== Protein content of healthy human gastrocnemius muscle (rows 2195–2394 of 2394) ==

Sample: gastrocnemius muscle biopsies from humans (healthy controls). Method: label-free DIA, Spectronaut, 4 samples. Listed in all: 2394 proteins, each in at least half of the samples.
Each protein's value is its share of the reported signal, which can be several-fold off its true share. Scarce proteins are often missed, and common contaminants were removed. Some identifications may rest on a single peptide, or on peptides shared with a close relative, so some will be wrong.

rank	gene	protein	share (ppm)
2195	DCUN1D1	DCN1-like protein 1	6.9
2196	TOMM22	Mitochondrial import receptor subunit TOM22 homolog	6.9
2197	UFL1	E3 UFM1-protein ligase 1	6.9
2198	LAMTOR1	Ragulator complex protein LAMTOR1	6.9
2199	HNRNPR	Heterogeneous nuclear ribonucleoprotein R	6.9
2200	TXNRD2	Thioredoxin reductase 2, mitochondrial	6.9
2201	OSBPL1A	Oxysterol-binding protein-related protein 1	6.9
2202	U2AF2	Splicing factor U2AF 65 kDa subunit	6.9
2203	LMAN2L	VIP36-like protein	6.8
2204	GCDH	Glutaryl-CoA dehydrogenase, mitochondrial	6.8
2205	CD34	Hematopoietic progenitor cell antigen CD34	6.8
2206	SKIC8	Superkiller complex protein 8	6.8
2207	DYNC1I2	Cytoplasmic dynein 1 intermediate chain 2	6.8
2208	HSD17B4	Peroxisomal multifunctional enzyme type 2	6.8
2209	EMILIN1	EMILIN-1	6.7
2210	RCSD1	CapZ-interacting protein	6.7
2211	PTBP1	Polypyrimidine tract-binding protein 1	6.7
2212	DNM2	Dynamin-2	6.6
2213	RBP4	Retinol-binding protein 4	6.6
2214	SCFD1	Sec1 family domain-containing protein 1	6.6
2215	DCAF8	DDB1- and CUL4-associated factor 8	6.6
2216	C8orf82	UPF0598 protein C8orf82	6.6
2217	RHCE/RHD	Blood group Rh(CE) polypeptide	6.6
2218	CHMP1A	Charged multivesicular body protein 1a	6.6
2219	LAMP1	Lysosome-associated membrane glycoprotein 1	6.6
2220	C1R	Complement C1r subcomponent	6.5
2221	SRSF5	Serine/arginine-rich splicing factor 5	6.5
2222	IGKV1-27	Immunoglobulin kappa variable 1-27	6.5
2223	ADI1	Acireductone dioxygenase	6.4
2224	IGHV3-49	Immunoglobulin heavy variable 3-49	6.4
2225	JCHAIN	Immunoglobulin J chain	6.4
2226	LZIC	Protein LZIC	6.3
2227	MTCH1	Mitochondrial carrier homolog 1	6.3
2228	PCYT2	Ethanolamine-phosphate cytidylyltransferase	6.3
2229	MRPL44	Large ribosomal subunit protein mL44	6.3
2230	CDNF	Cerebral dopamine neurotrophic factor	6.3
2231	S100A16	Protein S100-A16	6.3
2232	COL22A1	Collagen alpha-1(XXII) chain	6.3
2233	MLYCD	Malonyl-CoA decarboxylase, mitochondrial	6.3
2234	TBRG4	FAST kinase domain-containing protein 4	6.2
2235	NME3	Nucleoside diphosphate kinase 3	6.2
2236	SERPINA7	Thyroxine-binding globulin	6.1
2237	ACTR1B	Beta-centractin	6.1
2238	EFEMP1	EGF-containing fibulin-like extracellular matrix protein 1	6.1
2239	MAT2B	Methionine adenosyltransferase 2 subunit beta	6.1
2240	DNAJB5	DnaJ homolog subfamily B member 5	6.1
2241	CFD	Complement factor D	6.1
2242	NUCKS1	Nuclear ubiquitous casein and cyclin-dependent kinase substrate 1	6.1
2243	PTMA	Prothymosin alpha	6.1
2244	LRRC59	Leucine-rich repeat-containing protein 59	6
2245	DBN1	Drebrin	6
2246	ATP2B2	Plasma membrane calcium-transporting ATPase 2	6
2247	SHISA4	Protein shisa-4	6
2248	PDPR	Pyruvate dehydrogenase phosphatase regulatory subunit, mitochondrial	6
2249	MAPRE1	Microtubule-associated protein RP/EB family member 1	6
2250	SLC2A4	Solute carrier family 2, facilitated glucose transporter member 4	6
2251	PDCD5	Programmed cell death protein 5	5.9
2252	EEF1E1	Eukaryotic translation elongation factor 1 epsilon-1	5.9
2253	PTPN11	Tyrosine-protein phosphatase non-receptor type 11	5.8
2254	PGM3	Phosphoacetylglucosamine mutase	5.7
2255	DYNLRB1	Dynein light chain roadblock-type 1	5.7
2256	OSTC	Oligosaccharyltransferase complex subunit OSTC	5.7
2257	RHAG	Ammonium transporter Rh type A	5.7
2258	PREB	Guanine nucleotide-exchange factor SEC12	5.7
2259	UGDH	UDP-glucose 6-dehydrogenase	5.7
2260	RBFOX2/RBFOX1	RNA binding protein fox-1 homolog 2	5.7
2261	ATAD1	Outer mitochondrial transmembrane helix translocase	5.7
2262	IGKV1-39/IGKV1D-39	Immunoglobulin kappa variable 1-39	5.6
2263	DAZAP1	DAZ-associated protein 1	5.6
2264	ANXA4	Annexin A4	5.6
2265	ATG3	Ubiquitin-like-conjugating enzyme ATG3	5.5
2266	AP1B1	AP-1 complex subunit beta-1	5.5
2267	TXN2	Thioredoxin, mitochondrial	5.5
2268	DMAC1	Distal membrane-arm assembly complex protein 1	5.5
2269	USP7	Ubiquitin carboxyl-terminal hydrolase 7	5.5
2270	UBE3C	Ubiquitin-protein ligase E3C	5.5
2271	LTF	Lactotransferrin	5.4
2272	PSIP1	PC4 and SFRS1-interacting protein	5.3
2273	PXN	Paxillin	5.3
2274	LSM8	U6 snRNA-associated Sm-like protein LSm8	5.3
2275	ADRM1	Proteasomal ubiquitin receptor ADRM1	5.3
2276	UBXN6	UBX domain-containing protein 6	5.3
2277	GRSF1	G-rich sequence factor 1	5.3
2278	PCM1	Pericentriolar material 1 protein	5.3
2279	CEFIP	Cardiac-enriched FHL2-interacting protein	5.2
2280	ERH	Enhancer of rudimentary homolog	5.2
2281	CLIC4	Chloride intracellular channel protein 4	5.1
2282	RAB6C	Ras-related protein Rab-6C	5.1
2283	PTCD3	Small ribosomal subunit protein mS39	5.1
2284	HACD3	Very-long-chain (3R)-3-hydroxyacyl-CoA dehydratase 3	5
2285	EIF1AX	Eukaryotic translation initiation factor 1A, X-chromosomal	5
2286	TMBIM6	Bax inhibitor 1	5
2287	MRC2	C-type mannose receptor 2	5
2288	MRPL11	Large ribosomal subunit protein uL11m	5
2289	RPA1	Replication protein A 70 kDa DNA-binding subunit	4.9
2290	NAPG	Gamma-soluble NSF attachment protein	4.9
2291	ERLIN1	Erlin-1	4.9
2292	NRDC	Nardilysin	4.9
2293	SKIC3	Superkiller complex protein 3	4.9
2294	TMED7	Transmembrane emp24 domain-containing protein 7	4.8
2295	OXCT1	Succinyl-CoA:3-ketoacid coenzyme A transferase 1, mitochondrial	4.8
2296	RUVBL1	RuvB-like 1	4.8
2297	C1QA	Complement C1q subcomponent subunit A	4.8
2298	ABCF1	ATP-binding cassette sub-family F member 1	4.8
2299	HIGD2A	HIG1 domain family member 2A, mitochondrial	4.7
2300	MRPS27	Small ribosomal subunit protein mS27	4.7
2301	MRPS5	Small ribosomal subunit protein uS5m	4.6
2302	CLASP1	CLIP-associating protein 1	4.6
2303	TKFC	Triokinase/FMN cyclase	4.6
2304	BTF3	Transcription factor BTF3	4.6
2305	SUN2	SUN domain-containing protein 2	4.5
2306	PPT1	Palmitoyl-protein thioesterase 1	4.5
2307	GPX7	Glutathione peroxidase 7	4.4
2308	PITPNA	Phosphatidylinositol transfer protein alpha isoform	4.3
2309	PSMB8	Proteasome subunit beta type-8	4.3
2310	WASF2	Actin-binding protein WASF2	4.3
2311	RALY	RNA-binding protein Raly	4.3
2312	MOB1B/MOB1A	MOB kinase activator 1B	4.2
2313	IGLV8-61	Immunoglobulin lambda variable 8-61	4.2
2314	SMAP	Small acidic protein	4.2
2315	ADAMTSL4	ADAMTS-like protein 4	4.2
2316	CPB2	Carboxypeptidase B2	4.1
2317	ACOT2	Acyl-coenzyme A thioesterase 2, mitochondrial	4.1
2318	UBE2O	(E3-independent) E2 ubiquitin-conjugating enzyme	4.1
2319	RNASE3	Eosinophil cationic protein	4.1
2320	MRPL48	Large ribosomal subunit protein mL48	4
2321	UROD	Uroporphyrinogen decarboxylase	4
2322	BABAM1	BRISC and BRCA1-A complex member 1	3.9
2323	CD14	Monocyte differentiation antigen CD14	3.9
2324	EMILIN2	EMILIN-2	3.9
2325	DHODH	Dihydroorotate dehydrogenase (quinone), mitochondrial	3.8
2326	RO60	RNA-binding protein RO60	3.8
2327	SLC25A42	Mitochondrial coenzyme A transporter SLC25A42	3.7
2328	ATG4B	Cysteine protease ATG4B	3.7
2329	CRELD1	Protein disulfide isomerase CRELD1	3.7
2330	CRABP2	Cellular retinoic acid-binding protein 2	3.7
2331	CORO1A	Coronin-1A	3.7
2332	PPP1R14B	Protein phosphatase 1 regulatory subunit 14B	3.6
2333	ICMT	Protein-S-isoprenylcysteine O-methyltransferase	3.6
2334	PRUNE1	Exopolyphosphatase PRUNE1	3.6
2335	B2M	Beta-2-microglobulin	3.6
2336	SLC41A3	Solute carrier family 41 member 3	3.6
2337	CRADD	Death domain-containing protein CRADD	3.5
2338	G6PD	Glucose-6-phosphate 1-dehydrogenase	3.4
2339	XDH	Xanthine dehydrogenase/oxidase	3.4
2340	RPL3	Large ribosomal subunit protein uL3	3.4
2341	SDCBP	Syntenin-1	3.3
2342	C8B	Complement component C8 beta chain	3.3
2343	NANS	N-acetylneuraminate-9-phosphate synthase	3.3
2344	EMILIN3	EMILIN-3	3.2
2345	MRPL49	Large ribosomal subunit protein mL49	3.2
2346	COX11	Cytochrome c oxidase assembly protein COX11, mitochondrial	3.2
2347	SERPINA5	Plasma serine protease inhibitor	3.2
2348	TMEM201	Transmembrane protein 201	3.2
2349	SNX6	Sorting nexin-6	3.1
2350	C7	Complement component C7	3
2351	ABCF2	ATP-binding cassette sub-family F member 2	3
2352	MAP7D1	MAP7 domain-containing protein 1	3
2353	ITPA	Inosine triphosphate pyrophosphatase	3
2354	CFHR1	Complement factor H-related protein 1	3
2355	NPC2	NPC intracellular cholesterol transporter 2	3
2356	TGFB1I1	Transforming growth factor beta-1-induced transcript 1 protein	2.9
2357	FLAD1	FAD synthase	2.9
2358	RPL36AL	Ribosomal protein eL42-like	2.9
2359	BASP1	Brain acid soluble protein 1	2.9
2360	ACHE	Acetylcholinesterase	2.8
2361	NDUFA1	NADH dehydrogenase [ubiquinone] 1 alpha subcomplex subunit 1	2.7
2362	MYL5	Myosin light chain 5	2.7
2363	COMTD1	Catechol O-methyltransferase domain-containing protein 1	2.7
2364	MAN2C1	Alpha-mannosidase 2C1	2.5
2365	UBR3	E3 ubiquitin-protein ligase UBR3	2.5
2366	HMGN2/HMGN3	Non-histone chromosomal protein HMG-17	2.5
2367	HMBS	Porphobilinogen deaminase	2.5
2368	ACOT7	Cytosolic acyl coenzyme A thioester hydrolase	2.4
2369	SNX17	Sorting nexin-17	2.4
2370	CES1	Liver carboxylesterase 1	2.3
2371	TMEM245	Transmembrane protein 245	2.3
2372	ARIH2	E3 ubiquitin-protein ligase ARIH2	2.2
2373	RPA2	Replication protein A 32 kDa subunit	2.2
2374	DCTN5	Dynactin subunit 5	2.1
2375	BCKDHB	2-oxoisovalerate dehydrogenase subunit beta, mitochondrial	2.1
2376	LBR	Delta(14)-sterol reductase LBR	2
2377	TPRKB	EKC/KEOPS complex subunit TPRKB	2
2378	AKT1	RAC-alpha serine/threonine-protein kinase	1.9
2379	MT1X	Metallothionein-1X	1.9
2380	DGAT1	Diacylglycerol O-acyltransferase 1	1.9
2381	PLXDC2	Plexin domain-containing protein 2	1.8
2382	ARHGAP18	Rho GTPase-activating protein 18	1.7
2383	HIF1AN	Hypoxia-inducible factor 1-alpha inhibitor	1.6
2384	SNRPF	Small nuclear ribonucleoprotein F	1.6
2385	IGLV3-1	Immunoglobulin lambda variable 3-1	1.6
2386	RPF2	Ribosome production factor 2 homolog	1.6
2387	RABL6	Rab-like protein 6	1.5
2388	GTF2I	General transcription factor II-I	1.5
2389	CNRIP1	CB1 cannabinoid receptor-interacting protein 1	1.5
2390	TM7SF2	Delta(14)-sterol reductase TM7SF2	1.3
2391	MT-CO3	Cytochrome c oxidase subunit 3	0.94
2392	STXBP2	Syntaxin-binding protein 2	0.78
2393	SRP72	Signal recognition particle subunit SRP72	0.75
2394	EIPR1	EARP and GARP complex-interacting protein 1	0.58